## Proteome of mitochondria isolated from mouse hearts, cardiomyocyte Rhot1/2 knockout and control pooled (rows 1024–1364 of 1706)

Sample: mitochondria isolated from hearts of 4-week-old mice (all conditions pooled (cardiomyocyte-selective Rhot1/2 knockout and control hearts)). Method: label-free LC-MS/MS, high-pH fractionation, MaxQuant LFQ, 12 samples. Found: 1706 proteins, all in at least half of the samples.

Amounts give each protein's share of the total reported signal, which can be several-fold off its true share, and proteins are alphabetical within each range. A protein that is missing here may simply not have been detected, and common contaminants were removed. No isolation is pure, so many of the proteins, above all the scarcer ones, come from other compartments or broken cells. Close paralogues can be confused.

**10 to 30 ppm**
* Abce1: usual location: cytoplasm and mitochondrion
* Abcf2
* Abracl
* Ace: usual location: cell membrane and cytoplasm
* Acot11: usual location: mitochondrion and cytoplasm
* Actn4: usual location: nucleus and cytoplasm
* Adck1: usual location: mitochondrion
* Adipoq: usual location: secreted
* Agps: usual location: peroxisome
* Akap9: usual location: Golgi and cytoplasm
* Akr1a1: usual location: cytoplasm and cytosol
* Anxa1: usual location: nucleus and cytoplasm
* Anxa11: usual location: cytoplasm and melanosome
* Anxa7
* Ap2a2: usual location: cell membrane and membrane
* Ap2b1: usual location: cell membrane and membrane
* Apex1: usual location: nucleus and nucleolus
* Apmap: usual location: membrane
* Apobec2
* Apoc1: usual location: secreted
* Arpc2: usual location: cytoplasm and cytoskeleton
* Arpc4: usual location: cytoplasm and cytoskeleton
* Arpc5: usual location: cytoplasm and cytoskeleton
* Arpc5l: usual location: cytoplasm and cytoskeleton
* Art3: usual location: cell membrane
* Asph: usual location: endoplasmic reticulum and sarcoplasmic reticulum membrane
* Aspn: usual location: secreted and extracellular space
* Atp6v1a: usual location: cytoplasm and cytosol
* B2m: usual location: secreted
* Bak1: usual location: mitochondrion
* Bgn: usual location: secreted and extracellular space
* Bmp8b: usual location: secreted
* Bola1: usual location: mitochondrion
* Bpgm
* Bzw1
* Cab39: usual location: cytoplasm
* Cacnb2: usual location: cell membrane and sarcolemma
* Camk2d: usual location: cell membrane and sarcolemma
* Canx: usual location: endoplasmic reticulum and mitochondrion
* Cap1: usual location: cell membrane
* Cast
* Cav1: usual location: Golgi and cell membrane
* Cct3: usual location: cytoplasm
* Cct4: usual location: cytoplasm and melanosome
* Cct5: usual location: cytoplasm and cytoskeleton
* Cct7: usual location: cytoplasm
* Cd34: usual location: membrane
* Cd47: usual location: cell membrane
* Cdc37: usual location: cytoplasm
* Cdc42: usual location: cell membrane and midbody
* Cdh2: usual location: cell membrane and sarcolemma
* Ces1c: usual location: endoplasmic reticulum
* Chchd5: usual location: mitochondrion
* Clasp1: usual location: cytoplasm and cytoskeleton
* Clint1: usual location: cytoplasm and perinuclear region
* Cmpk1: usual location: nucleus and cytoplasm
* Cnbp: usual location: nucleus and cytoplasm
* Cnpy2: usual location: endoplasmic reticulum
* Cnpy3: usual location: endoplasmic reticulum
* COA4: usual location: mitochondrion
* Col1a1: usual location: secreted and extracellular space
* Col6a2: usual location: secreted and extracellular space
* Coq4: usual location: mitochondrion
* Cox20: usual location: mitochondrion
* Cpt1a: usual location: mitochondrion
* Csrp1: usual location: nucleus
* Ctnnd1: usual location: cell junction and adherens junction
* Cuta
* Cyb5r1: usual location: membrane
* Dars1: usual location: cytoplasm
* Dars2: usual location: mitochondrion
* Dazap1: usual location: cytoplasm and nucleus
* Ddo: usual location: peroxisome and cytoplasm
* Ddx3x/D1Pas1: usual location: cell membrane and nucleus
* Ddx5: usual location: nucleus and nucleolus
* Dhx9: usual location: nucleus and nucleoplasm
* Dlg1: usual location: cell membrane and basolateral cell membrane
* Dmac2: usual location: mitochondrion
* Dnaja2: usual location: membrane
* Dnajb11: usual location: endoplasmic reticulum
* Dnlz: usual location: mitochondrion
* Dnm1l: usual location: cytoplasm and cytosol
* Dpp7: usual location: lysosome and cytoplasmic vesicle
* Dpysl3: usual location: cytoplasm and cell projection
* Dtymk
* Dynlrb1: usual location: cytoplasm and cytoskeleton
* Echdc1: usual location: cytoplasm and cytosol
* Eef1b
* Eef1d: usual location: nucleus
* Ehhadh: usual location: peroxisome
* Eif1: usual location: cytoplasm
* Eif2a
* Eif3b: usual location: cytoplasm and stress granule
* Eif4e: usual location: cytoplasm and p-body
* Eif4h: usual location: cytoplasm and perinuclear region
* Elavl1: usual location: cytoplasm and nucleus
* Elob: usual location: nucleus
* Epb41l2: usual location: cytoplasm and cytoskeleton
* Epb42: usual location: cell membrane and cytoplasm
* Epdr1: usual location: lysosome and secreted
* Eprs1: usual location: cytoplasm and cytosol
* Erp44: usual location: endoplasmic reticulum
* Esd: usual location: cytoplasm and cytoplasmic vesicle
* Evi5: usual location: nucleus and cytoplasm
* Ewsr1: usual location: nucleus and cytoplasm
* Ezr: usual location: apical cell membrane and cell projection
* F13a1: usual location: cytoplasm and secreted
* Fam98a
* Farsb: usual location: cytoplasm
* Fbn1: usual location: secreted and extracellular space
* Fermt2: usual location: cytoplasm and cell cortex
* Fhit: usual location: cytoplasm and nucleus
* Flad1: usual location: cytoplasm
* Flot1: usual location: cell membrane and endosome
* Foxred1: usual location: mitochondrion
* Fscn1: usual location: cytoplasm and cytosol
* Fundc2: usual location: mitochondrion and nucleus
* G3bp1: usual location: cytoplasm and cytosol
* Ganab: usual location: endoplasmic reticulum and Golgi
* Gars1: usual location: cytoplasm and mitochondrion
* Gc: usual location: secreted
* Gk: usual location: mitochondrion and nucleus
* Glb1: usual location: lysosome
* Glg1: usual location: cell membrane and Golgi
* Gnpat: usual location: peroxisome
* Gns: usual location: lysosome
* Golga4: usual location: cytoplasm and Golgi
* Gpam: usual location: mitochondrion
* Gsn: usual location: cytoplasm and cytoskeleton
* Gsr: usual location: mitochondrion and cytoplasm
* Guf1: usual location: mitochondrion
* Gusb: usual location: lysosome and endoplasmic reticulum
* Hint1: usual location: cytoplasm and nucleus
* Hmgb2: usual location: nucleus and chromosome
* Hnrnpc: usual location: nucleus
* Hpdl: usual location: mitochondrion
* Hrg: usual location: secreted
* Hsp90aa1: usual location: nucleus and cytoplasm
* Hspa12b
* Hspa4: usual location: cytoplasm
* Hspb7: usual location: cytoplasm and nucleus
* Hyou1: usual location: endoplasmic reticulum
* Iah1
* Ide: usual location: cytoplasm and cytosol
* Itga7: usual location: membrane
* Itm2b: usual location: Golgi and cell membrane
* Jph2: usual location: cell membrane and sarcoplasmic reticulum membrane
* Kng1: usual location: secreted and extracellular space
* Lama4: usual location: secreted and extracellular space
* Lamb2: usual location: secreted and extracellular space
* Lamp1: usual location: lysosome and endosome membrane
* Lamtor1: usual location: lysosome and late endosome membrane
* Lamtor2: usual location: late endosome membrane and lysosome
* Lamtor3: usual location: late endosome membrane
* Larp4: usual location: cytoplasm and stress granule
* Lgals1: usual location: secreted and extracellular space
* Lipt1: usual location: mitochondrion
* Lmnb2: usual location: nucleus
* Lnpep: usual location: cell membrane and endomembrane system
* Lonp2: usual location: peroxisome
* Lrp1: usual location: cell membrane and membrane
* Lrrc59: usual location: microsome membrane and endoplasmic reticulum
* Luc7l2: usual location: nucleus and nucleoplasm
* Ly6c1/Ly6c2: usual location: cell membrane
* Lyz2: usual location: secreted
* Man2b1: usual location: lysosome
* Manf: usual location: secreted and endoplasmic reticulum
* Matr3: usual location: nucleus
* Mettl15: usual location: mitochondrion
* Mettl17: usual location: mitochondrion
* Micu2: usual location: mitochondrion
* Mlec: usual location: endoplasmic reticulum
* Mpp1: usual location: cell membrane and cell projection
* Mrm3: usual location: mitochondrion
* Mrpl17: usual location: mitochondrion
* Mrpl20: usual location: mitochondrion
* Mrpl32: usual location: mitochondrion
* Mrpl42: usual location: mitochondrion
* Mrpl57: usual location: mitochondrion
* Mrps18c: usual location: mitochondrion
* Mtarc2: usual location: mitochondrion and peroxisome
* Mtfp1: usual location: mitochondrion
* Mtg1: usual location: mitochondrion
* Mthfd1: usual location: cytoplasm
* Mthfd1l: usual location: mitochondrion
* Mthfd2: usual location: mitochondrion
* Mtif3: usual location: mitochondrion
* Mto1: usual location: mitochondrion
* Mtrf1: usual location: mitochondrion
* Mug1: usual location: secreted
* Myh10: usual location: cell projection and lamellipodium
* Myl12b
* Myl9: usual location: cytoplasm and cytoskeleton
* Mylk3: usual location: cytoplasm
* Myo18a: usual location: Golgi and cytoplasm
* Myo1c: usual location: cytoplasm and nucleus
* Naga: usual location: lysosome
* Nap1l4: usual location: nucleus and cytoplasm
* Ncl: usual location: nucleus and nucleolus
* Ndrg2: usual location: cytoplasm and perinuclear region
* Nexn: usual location: cytoplasm and cytoskeleton
* Nherf2: usual location: endomembrane system and nucleus
* Nid2: usual location: secreted and extracellular space
* Nif3l1: usual location: cytoplasm and nucleus
* Nol3: usual location: cytoplasm and mitochondrion
* Nono: usual location: nucleus and nucleolus
* Npepps: usual location: cytoplasm and cytosol
* Nsun4: usual location: mitochondrion
* Nt5c3a: usual location: cytoplasm
* Nucb1: usual location: Golgi and cytoplasm
* Nudt9: usual location: mitochondrion
* Oxa1l: usual location: mitochondrion
* Pafah1b1: usual location: cytoplasm and cytoskeleton
* Paics
* Pakap: usual location: apical cell membrane
* Palm: usual location: cell membrane and cell projection
* Pars2: usual location: mitochondrion
* Pcbp2/Pcbp3: usual location: nucleus and cytoplasm
* Pck2: usual location: mitochondrion
* Pdcd5
* Pdcd6ip: usual location: cytoplasm and cytosol
* Pdk3: usual location: mitochondrion
* Pdlim1: usual location: cytoplasm and cytoskeleton
* Pecam1: usual location: cell membrane and membrane raft
* Pgd: usual location: cytoplasm
* Pgm1: usual location: cytoplasm
* Picalm: usual location: cell membrane and membrane
* Pin4: usual location: nucleus and nucleolus
* Pisd: usual location: mitochondrion and cytoplasm
* Plod1: usual location: rough endoplasmic reticulum membrane
* Pnp: usual location: cytoplasm
* Podxl: usual location: apical cell membrane and cell projection
* Popdc2: usual location: membrane and cell membrane
* Ppic: usual location: cytoplasm
* Ppm1k: usual location: mitochondrion
* Ppp1ca: usual location: cytoplasm and nucleus
* Ppp1r12b: usual location: cytoplasm and cytoskeleton
* Ppp2r1a: usual location: cytoplasm and nucleus
* Prcp: usual location: lysosome
* Prdx6: usual location: cytoplasm and lysosome
* Prelp: usual location: secreted and extracellular space
* Prkar1a: usual location: cell membrane
* Psma6: usual location: cytoplasm and nucleus
* Psma7/Psma8: usual location: cytoplasm and nucleus
* Psmc3: usual location: cytoplasm and nucleus
* Psmc5: usual location: cytoplasm and nucleus
* Psmd11
* Ptbp1: usual location: nucleus
* Ptges3: usual location: cytoplasm
* Pzp: usual location: secreted
* Qdpr
* Rab11b/Rab11a: usual location: recycling endosome membrane and cytoplasmic vesicle
* Rab18: usual location: endoplasmic reticulum and Golgi
* Rab2a: usual location: endoplasmic reticulum and melanosome
* Rab3a: usual location: cytoplasm and cytosol
* Rab6a/Rab6b: usual location: Golgi and cytoplasmic vesicle
* Rala/Ralb: usual location: cell membrane and cleavage furrow
* Rars1: usual location: cytoplasm and cytosol
* Rbm8a: usual location: nucleus and cytoplasm
* Rcn1: usual location: endoplasmic reticulum
* Rcn2: usual location: endoplasmic reticulum
* Rcn3: usual location: endoplasmic reticulum
* Rdh14
* Rdx: usual location: cell membrane and cytoplasm
* Rhoa/Rhoc: usual location: cell membrane and cytoplasm
* Rhot2: usual location: mitochondrion
* Rilpl1: usual location: cytoplasm and cytosol
* Rmnd1: usual location: mitochondrion
* Rock2: usual location: cytoplasm and cell membrane
* Rpl10a: usual location: cytoplasm
* Rpn2: usual location: endoplasmic reticulum
* Rpusd3: usual location: mitochondrion
* RTRAF: usual location: nucleus and cytoplasm
* Scarb2: usual location: lysosome
* Scpep1: usual location: secreted
* Sdhc: usual location: mitochondrion
* Selenbp2/Selenbp1: usual location: nucleus and cytoplasm
* Selenoo: usual location: mitochondrion
* Septin2: usual location: cytoplasm and cytoskeleton
* Septin9: usual location: cytoplasm and cytoskeleton
* Serpina1c/Serpina1a: usual location: secreted
* Serpina1e: usual location: secreted
* Sfpq: usual location: nucleus and cytoplasm
* Sfxn1: usual location: mitochondrion
* Sgca: usual location: cell membrane and sarcolemma
* Sgcd: usual location: cell membrane and sarcolemma
* Slc25a42: usual location: mitochondrion
* Slc25a46: usual location: mitochondrion
* Slc2a4: usual location: cell membrane and endomembrane system
* Slk: usual location: cytoplasm
* Snca: usual location: cytoplasm and membrane
* Snta1: usual location: cell membrane and sarcolemma
* Sorbs2: usual location: cytoplasm and perinuclear region
* Srsf3: usual location: nucleus and cytoplasm
* Ssr4: usual location: endoplasmic reticulum
* Stard7: usual location: mitochondrion
* Stip1: usual location: cytoplasm and nucleus
* Stom: usual location: cell membrane and cytoplasm
* Stx17: usual location: endoplasmic reticulum and smooth endoplasmic reticulum membrane
* Syne2: usual location: nucleus and sarcoplasmic reticulum membrane
* Synpo2: usual location: nucleus and cytoplasm
* Synpo2l: usual location: cytoplasm and cytoskeleton
* Sypl1: usual location: cytoplasmic vesicle membrane and melanosome
* Tango2: usual location: cytoplasm and mitochondrion
* Tardbp: usual location: nucleus and cytoplasm
* TCAIM: usual location: mitochondrion
* Tcp1: usual location: cytoplasm and cytosol
* Tfb1m: usual location: mitochondrion
* Tgm2: usual location: cytoplasm and cytosol
* Thnsl1
* Thy1: usual location: cell membrane
* Timm23: usual location: mitochondrion
* Tjp1: usual location: cell membrane and cell junction
* Tm9sf2: usual location: endosome membrane and Golgi
* Tmem143: usual location: membrane
* Tmem65: usual location: cell membrane and mitochondrion
* Tmx1: usual location: endoplasmic reticulum and mitochondrion
* Tomm5: usual location: mitochondrion
* Tomm6: usual location: mitochondrion
* Tpm2: usual location: cytoplasm and cytoskeleton
* Tppp3: usual location: cytoplasm and cytoskeleton
* Tpt1: usual location: cytoplasm
* Trnt1: usual location: mitochondrion and cytoplasm
* Tuba1a/Tuba3a: usual location: cytoplasm and cytoskeleton
* Uaca: usual location: nucleus and cytoplasm
* Uba1: usual location: cytoplasm and mitochondrion
* Ubr4: usual location: cytoplasm and cytoskeleton
* Uggt1: usual location: endoplasmic reticulum
* Uqcc4: usual location: mitochondrion
* Vasp: usual location: cytoplasm and cytoskeleton
* Vps35: usual location: cytoplasm and membrane
* Vwa5a
* Wars1: usual location: cytoplasm
* Xirp1: usual location: cell junction and adherens junction
* Ybx1: usual location: cytoplasm and nucleus
* Yes1/Lck/Fyn/…: usual location: cell membrane and cytoplasm
* Ythdf2: usual location: cytoplasm and cytosol
* Ywhab: usual location: cytoplasm and melanosome
* Ywhaq: usual location: cytoplasm

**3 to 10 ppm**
* Nudt21: usual location: nucleus and cytoplasm
* Pde2a: usual location: cytoplasm and mitochondrion